## Arabidopsis thaliana NUP93B – Nuclear pore complex protein NUP93B

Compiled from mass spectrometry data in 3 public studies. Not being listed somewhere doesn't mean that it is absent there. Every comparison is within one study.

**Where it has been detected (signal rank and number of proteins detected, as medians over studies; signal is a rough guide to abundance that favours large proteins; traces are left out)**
- seed: no. 5100 of 7800 (1 study)
- whole plant: no. 6500 of 10000 (1 study)

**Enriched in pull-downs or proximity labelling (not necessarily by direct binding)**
- streptavidin pull-downs of biotinylated proteins from 4-day-old Arabidopsis thaliana seedlings | PNET1-TurboID pull-down vs wild type | quantified only in PNET1-TurboID (n=2)